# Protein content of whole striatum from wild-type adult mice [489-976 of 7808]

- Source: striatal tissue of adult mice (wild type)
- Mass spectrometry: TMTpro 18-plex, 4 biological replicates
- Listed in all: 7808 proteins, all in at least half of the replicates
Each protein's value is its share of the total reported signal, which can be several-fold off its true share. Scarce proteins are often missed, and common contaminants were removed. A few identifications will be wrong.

Gene	Accession	Amount (%)
Mag	P20917	0.039
Prkcg	P63318	0.039
Prkcb	P68404	0.039
Myh11	Q69ZX3	0.038
Pacs1	Q8K212	0.038
Rap1gap	A2ALS5	0.038
Pacsin2	Q9WVE8	0.038
Aldh1a1	P24549	0.038
Amph	Q7TQF7	0.038
uc009pjl.1	uc009pjl.1	0.038
Slc25a22	Q9D6M3	0.038
Add1	Q9QYC0	0.038
Kif2a	P28740	0.038
Dlg4	Q62108	0.037
Nfasc	A0A087WPX3	0.037
Ola1	Q9CZ30	0.037
Rab14	Q91V41	0.037
Ap3d1	O54774	0.037
Atp5l	Q9CQY3	0.037
Apbb1	Q9QXJ1	0.037
Ahcyl1	Q80SW1	0.037
Ptprz1	B9EKR1	0.037
Slc25a13	Q9QXX4	0.037
Cct3	P80318	0.037
Cct4	P80315	0.037
Letm1	Q9Z2I0	0.037
Krt7	Q9DCV7	0.037
Septin2	P42208	0.037
Ndufv1	Q91YT0	0.036
Ahcyl2	Q68FL4	0.036
Atp6v1f	Q9D1K2	0.036
Purb	O35295	0.036
Cct2	P80314	0.036
Cyc1	Q9D0M3	0.036
Phyhip	Q8K0S0	0.036
Bdh1	Q80XN0	0.036
Gpd1	P13707	0.036
Slc12a6	Q924N4	0.036
Rufy3	Q9D394	0.036
Cyfip2	Q5SQX6	0.036
Cct5	P80316	0.035
Rab7a	P51150	0.035
Hnrnpa3	Q8BG05	0.035
Hsp90b1	P08113	0.035
Idh3g	P70404	0.035
Mif	P34884	0.035
Arpc5l	Q9D898	0.035
Cab39	Q06138	0.035
Map2k2	Q63932	0.035
H4c1	P62806	0.035
Camkv	Q3UHL1	0.035
Rab2b	P59279	0.034
Arpc3	Q9JM76	0.034
Lgi1	Q9JIA1	0.034
Cct7	P80313	0.034
Rab2a	P53994	0.034
Aldh2	P47738	0.034
Uqcr10	Q8R1I1	0.034
Arpc1a	Q9R0Q6	0.034
Ehd3	Q9QXY6	0.034
Ppp3r1	Q63810	0.034
Arl8b	Q9CQW2	0.034
Smarce1	O54941	0.034
H2ac11	C0HKE5	0.034
Cyfip1	Q7TMB8	0.034
Acsbg1	Q99PU5	0.034
Prps1	Q9D7G0	0.033
Gnaz	O70443	0.033
Dbi	P31786	0.033
Slc3a2	P10852	0.033
Add2	Q9QYB8	0.033
Efhd1	Q9D4J1	0.033
Eps15l1	Q60902	0.033
C1qbp	O35658	0.033
Gng2	P63213	0.033
Rtn4	Q99P72	0.033
Oat	P29758	0.033
Oxct1	Q9D0K2	0.033
Rab12	P35283	0.033
Dnajc6	Q80TZ3	0.033
Napa	Q9DB05	0.033
Ppme1	Q8BVQ5	0.033
Ppp1r7	Q3UM45	0.033
Lonp1	Q8CGK3	0.033
Nherf1	P70441	0.033
Fasn	P19096	0.032
Park7	Q99LX0	0.032
Atp6v0c	P63082	0.032
Etfa	Q99LC5	0.032
Rab10	P61027	0.032
Mapre3	Q6PER3	0.032
Wdr1	O88342	0.032
Pitpnb	Q8JZZ5	0.032
Idh2	P54071	0.032
Mapk3	Q63844	0.032
Dctn1	O08788	0.032
Mpi	Q924M7	0.032
Sncg	Q9Z0F7	0.032
Clta	O08585	0.032
Fth1	P09528	0.032
Diras2	Q5PR73	0.032
Clic4	Q9QYB1	0.032
Atp6v0a2	P15920	0.032
Adh5	P28474	0.032
Mapk1	P63085	0.032
Tpm4	Q6IRU2	0.031
Akr1a1	Q9JII6	0.031
Vamp2	P63044	0.031
Gnb5	P62881	0.031
Pgm1	Q9D0F9	0.031
Gnai1	B2RSH2	0.031
Ndufab1	Q9CR21	0.031
Vamp1	Q62442	0.031
Atp6v1h	Q8BVE3	0.031
Ran	P62827	0.031
Dpysl5	Q9EQF6	0.031
Gria2	P23819	0.03
Dnajc3	Q91YW3	0.03
Alcam	Q61490	0.03
Add3	Q9QYB5	0.03
Dlg1	Q811D0	0.03
Hnrnpk	P61979	0.03
Rhob	P62746	0.03
Csrp1	P97315	0.03
Igsf8	Q8R366	0.03
Cisd1	Q91WS0	0.03
Usp5	P56399	0.03
Ctsd	P18242	0.03
Dgkb	Q6NS52	0.03
Map1lc3b	Q9CQV6	0.029
Plec	Q9QXS1	0.029
4930544G11Rik	Q9CR99	0.029
Coro1c	Q9WUM4	0.029
Atp5mj	P56379	0.029
Enoph1	Q8BGB7	0.029
H1-4	P43274	0.029
Cap2	Q9CYT6	0.029
Ncl	P09405	0.029
Cmpk1	Q9DBP5	0.029
Slc2a3	P32037	0.029
Vps35	Q9EQH3	0.029
Eef2	P58252	0.029
Pdia3	P27773	0.029
Kcna1	P16388	0.029
Necap1	Q9CR95	0.028
Etfb	Q9DCW4	0.028
Alb	Alb_A565S	0.028
Rdx	A0A5F8MPB9	0.028
Pafah1b2	Q61206	0.028
Nras	P08556	0.028
Arl8a	Q8VEH3	0.028
Lap3	Q9CPY7	0.028
Mtatp8	P03930	0.028
Acot9	Q9R0X4	0.028
Mecp2	Q9Z2D6	0.028
Anks1b	Q8BIZ1	0.028
Opcml	Q3TYL3	0.028
Omg	Q63912	0.028
ATP8	A0A6M8U8I5	0.028
Acadl	P51174	0.028
Tmod2	Q9JKK7	0.027
Gphn	Q8BUV3	0.027
Pcmt1	E0CYV0	0.027
Lrpprc	Q6PB66	0.027
Cotl1	Q9CQI6	0.027
Hadha	Q8BMS1	0.027
Cttn	Q60598	0.027
Ppih	Q9D868	0.027
Cse1l	Q9ERK4	0.027
Prrt2	E9PUL5	0.027
Homer1	Q9Z2Y3	0.027
Ppp2ca	P63330	0.027
Gnai2	P08752	0.027
Syngr3	Q8R191	0.027
Epb41l2	O70318	0.027
Ddx5	Q61656	0.027
Dbn1	Q9QXS6	0.027
Rasal1	Q9Z268	0.027
Pdxk	Q8K183	0.027
Capza2	P47754	0.027
Adcy6	Q01341	0.027
Slc6a3	Q61327	0.026
Gnai3	Q9DC51	0.026
Sod1	P08228	0.026
Tag-143	Tag-143	0.026
Syngr1	O55100	0.026
Hras	Q61411	0.026
Actr2	P61161	0.026
Ndufa13	Q9ERS2	0.026
Ptpa	P58389	0.026
Ddah2	Q99LD8	0.026
Prps2	Q9CS42	0.026
Psmc2	P46471	0.026
Afg3l2	Q8JZQ2	0.025
Cct8	P42932	0.025
Psma1	Q9R1P4	0.025
Aldh1a7	O35945	0.025
Slc8a2	Q8K596	0.025
Slc25a18	Q9DB41	0.025
Cpne3	Q8BT60	0.025
Psmd2	Q8VDM4	0.025
Ppp1r1b	Q60829	0.025
Ndufs5	Q99LY9	0.025
Rplp0	P14869	0.025
Ndufs8	Q8K3J1	0.025
Aak1	Q3UHJ0	0.025
Slc44a1	Q6X893	0.025
Adam22	Q9R1V6	0.025
Capzb	P47757	0.025
Cask	O70589	0.025
Cbr1	P48758	0.025
Gm45837	F7D3W5	0.025
Ttn	A2ASS6	0.025
Psmb3	Q9R1P1	0.024
Cpne2	P59108	0.024
Camk4	P08414	0.024
Aars1	Q8BGQ7	0.024
Ahsa1	Q8BK64	0.024
Pc	Q05920	0.024
Gad2	P48320	0.024
H1-3	P43277	0.024
Ndrg4	Q8BTG7	0.024
Pitpna	P53810	0.024
Acsl6	Q91WC3	0.024
Sirpa	P97797	0.024
Cops4	O88544	0.024
Lasp1	Q61792	0.024
Cpne7	Q0VE82	0.024
Fabp3	P11404	0.024
Ndufv2	Q9D6J6	0.024
Ppp2r2d	Q925E7	0.024
Rab11b	P46638	0.024
Hapln1	Q9QUP5	0.024
Rab11a	P62492	0.024
Rap1b	Q99JI6	0.024
Marcks	P26645	0.024
Ppp2r2a	Q6P1F6	0.023
Echs1	Q8BH95	0.023
Bcas1	Q80YN3	0.023
Palm	Q9Z0P4	0.023
Sh3bgrl3	Q91VW3	0.023
Gsta4	P24472	0.023
Diras1	Q91Z61	0.023
Ezr	P26040	0.023
Shank3	Q4ACU6	0.023
Phf24	Q80TL4	0.023
Ppib	P24369	0.023
Tbc1d8b	A3KGB4	0.023
L1cam	P11627	0.023
Reep5	G3X8R0	0.023
Camk1d	Q3TDM2	0.023
Ppp1ca	P62137	0.023
Ppa1	Q9D819	0.023
Dpp6	E9PWX1	0.023
Q6XVF5	Q6XVF5	0.022
Camk1	Q91YS8	0.022
Itpa	Q9D892	0.022
Hnrnpc	Q9Z204	0.022
Aldh6a1	Q9EQ20	0.022
Msn	P26041	0.022
INPP5B	A0A2X0SG17	0.022
Coro2b	Q8BH44	0.022
Arhgef11	Q68FM7	0.022
Eprs1	Q8CGC7	0.022
Myl9	Q9CQ19	0.022
Iqsec1	A0A1D5RM83	0.022
Cdk5	P49615	0.022
Myh9	Q8VDD5	0.022
Atp5me	Q06185	0.022
Acsl1	P41216	0.022
Flot1	O08917	0.022
Gltp	Q9JL62	0.022
Csnk2a1	Q60737	0.022
Ctnna2	Q61301	0.022
Rpl10a	A0A3B2WDD2	0.021
Myl12b	Q3THE2	0.021
Trap1	Q9CQN1	0.021
Nipsnap2	O55126	0.021
Kcna3	P16390	0.021
H1-1	P43275	0.021
Prkce	P16054	0.021
Sv2c	Q69ZS6	0.021
Sfxn3	Q91V61	0.021
Ppid	Q9CR16	0.021
Stk32a	Q8BGW6	0.021
Dync1li1	Q8R1Q8	0.021
Cndp2	Q9D1A2	0.021
Kcna2	P63141	0.021
Ndufb6	Q3UIU2	0.021
Psma6	Q9QUM9	0.021
Crip2	Q9DCT8	0.021
Acot10	Q32MW3	0.021
Oxr1	Q4KMM3	0.021
Bcan	Q61361	0.021
Dnaja2	Q9QYJ0	0.021
Wdr47	Q8CGF6	0.021
Lgalsl	Q8VED9	0.021
Syngap1	F6SEU4	0.021
Gm973	E9Q295	0.021
Psma4	Q9R1P0	0.021
Pip4k2a	O70172	0.021
Slc17a7	Q3TXX4	0.021
Cadps2	Q8BYR5	0.02
Abi1	Q8CBW3	0.02
Nap1l1	P28656	0.02
Uqcrq	Q9CQ69	0.02
Plxna4	Q80UG2	0.02
Pgd	Q9DCD0	0.02
Cntnap1	O54991	0.02
Cyb5r3	Q9DCN2	0.02
Cadm2	Q8BLQ9	0.02
Dlg2	Q91XM9	0.02
Ctbp2	P56546	0.02
Efr3b	Q6ZQ18	0.02
Wdr7	Q920I9	0.02
Ndufb11	O09111	0.02
Ndrg3	Q9QYF9	0.02
Erlin2	Q8BFZ9	0.02
Mtnd5	P03921	0.02
Cops6	O88545	0.02
Akr1b1	P45376	0.02
Dnaja1	P63037	0.02
Vapb	Q9QY76	0.02
Stx12	Q9ER00	0.02
Ncam2	O35136	0.02
Uso1	Q9Z1Z0	0.02
Mcu	Q3UMR5	0.019
Ngef	Q8CHT1	0.019
Itpr1	P11881	0.019
Eif4h	Q9WUK2	0.019
Prkca	P20444	0.019
Pgrmc1	O55022	0.019
Ctbp1	O88712	0.019
Evpl	Q9D952	0.019
Hpcal1	P62748	0.019
Cbr1	Cbr1_E161D	0.019
Hnrnpu	Q8VEK3	0.019
Pls1	Q3V0K9	0.019
Ppp2r5e	Q61151	0.019
Pcbp3	P57722	0.019
Pls3	B1AX58	0.019
Pin1	Q9QUR7	0.019
Bin2	D3Z6Q9	0.019
Dmxl2	Q8BPN8	0.019
Cox7c	P17665	0.019
Myh14	Q6URW6	0.019
Sars	Q8C483	0.019
Rnf214	Q8BFU3	0.019
Fus	P56959	0.019
Iqsec2	E9QAD8	0.019
Npm1	Q61937	0.019
Skp1	Q9WTX5	0.019
Kras	P32883	0.019
Ttyh1	Q9D3A9	0.019
Pgrmc2	Q80UU9	0.019
Rph3a	P47708	0.019
Ppp1r9b	Q6R891	0.019
Hadhb	Q99JY0	0.019
Sfxn5	Q925N0	0.019
Ehd4	Q9EQP2	0.019
Cd9	P40240	0.019
Ass1	P16460	0.019
Kctd12	Q6WVG3	0.018
Ahcy	P50247	0.018
Tppp2	Q0P5Y3	0.018
Hnrnpl	G5E924	0.018
Kcnab2	P62482	0.018
Ly6h	Q9WUC3	0.018
Ppp1cb	P62141	0.018
Gdap1	O88741	0.018
Csnk2a2	O54833	0.018
Sh3glb2	A2AWI7	0.018
Gk	Q64516	0.018
Myo1d	Q5SYD0	0.018
Pdcd6ip	Q9WU78	0.018
Gad1	P48318	0.018
Slc6a17	Q8BJI1	0.018
Apoe	P08226	0.018
Por	P37040	0.018
Clasp1	A0A087WQ95	0.018
Dmtn	Q9WV69	0.018
Hepacam	Q640R3	0.018
Pi4ka	E9Q3L2	0.018
Ube2l3	P68037	0.018
Gng7	Q61016	0.018
Nipsnap1	O55125	0.018
Ckap5	A2AGT5	0.018
Gprin3	Q8BWS5	0.018
Idh1	O88844	0.018
Mical3	Q8CJ19	0.018
Tsn	Q62348	0.018
Ppp1cc	P63087	0.018
Vat1	Q62465	0.017
Cplx1	P63040	0.017
Ndufb4	Q9CQC7	0.017
Hint1	P70349	0.017
Rasgrp2	Q9QUG9	0.017
Blmh	Q8R016	0.017
Synpo	Q8CC35	0.017
Abi2	P62484	0.017
Ndufa7	Q9Z1P6	0.017
Taf15	Q8BQ46	0.017
Cacna2d3	Q9Z1L5	0.017
Madd	Q80U28	0.017
Naxe	Q8K4Z3	0.017
Slc25a1	Q8JZU2	0.017
Scp2	P32020	0.017
Rbmxl1	Q91VM5	0.017
Rpl11	Q9CXW4	0.017
Klc1	Q5UE59	0.017
Rbmx	Q9WV02	0.017
Itpr2	Q9Z329	0.017
Psmb2	Q9R1P3	0.017
Tpt1	P63028	0.017
Actr1b	Q8R5C5	0.017
Ppp1r9a	H3BJD6	0.017
Erc2	Q3UHT7	0.017
Cplx2	P84086	0.017
Kif21a	Q9QXL2	0.017
Grm3	Q9QYS2	0.017
Tln1	P26039	0.017
Ppif	Q99KR7	0.017
Grm2	Q14BI2	0.017
Th	P24529	0.017
Map4	P27546	0.017
Cltb	Q6IRU5	0.017
Acot13	Q9CQR4	0.017
Pcbp4	P57724	0.017
Gng3	P63216	0.017
Aldh1a2	Q62148	0.017
St13	Q99L47	0.017
Fis1	Q9CQ92	0.016
Gm5414	Q6IFZ8	0.016
H6pd	Q8CFX1	0.016
Pdhx	Q8BKZ9	0.016
Atl1	Q8BH66	0.016
Mapk9	Q9WTU6	0.016
Nckipsd	Q9ESJ4	0.016
Rgs7	Q80XD3	0.016
Aldh1a3	Q9JHW9	0.016
Csde1	Q91W50	0.016
Tln2	A0A1L1SQ51	0.016
Ufc1	Q9CR09	0.016
Arfgap1	V9GXM1	0.016
Fgf12	P61329	0.016
Cab39l	Q9DB16	0.016
Ralb	Q9JIW9	0.016
Aldh1b1	Q9CZS1	0.016
Phyhipl	Q8BGT8	0.016
H1-2	P15864	0.016
Kcna10	B2RQA1	0.016
Pclo	Q9QYX7	0.016
Ndufa5	Q9CPP6	0.016
Slc2a1	P17809	0.016
Ddx39a	Q8VDW0	0.016
Eef1b	O70251	0.016
Rab18	P35293	0.016
Fgf14	O89096	0.016
Rrbp1	Q99PL5	0.016
Slc32a1	O35633	0.016
Adam23	Q9R1V7	0.016
Kpnb1	P70168	0.016
Ndufs1	Ndufs1_V491A	0.016
Prxl2a	Q9CYH2	0.016
Dpp10	Q6NXK7	0.016
Gucy1b1	O54865	0.016
H1-5	P43276	0.015
Rpl4	Q9D8E6	0.015
Cstb	Q62426	0.015
Mapk8	Q91Y86	0.015
Tom1l2	Q5SRX1	0.015
Pea15	Q62048	0.015
Atp2a3	Q64518	0.015
Rap2c	Q8BU31	0.015
Ap3b2	Q9JME5	0.015
Pip4k2b	Q80XI4	0.015
Atp6v1d	P57746	0.015
Mapk10	E9QN59	0.015
Hacd3	Q8K2C9	0.015
Copb1	Q9JIF7	0.015
Decr1	Q9CQ62	0.015
Mtch2	Q791V5	0.015
Ugp2	Q91ZJ5	0.015
Psmd12	Q9D8W5	0.015
Fabp5	Q05816	0.015
Aldh1l1	Q8R0Y6	0.015
Ddx39b	Q9Z1N5	0.015
Cacna2d2	Q6PHS9	0.015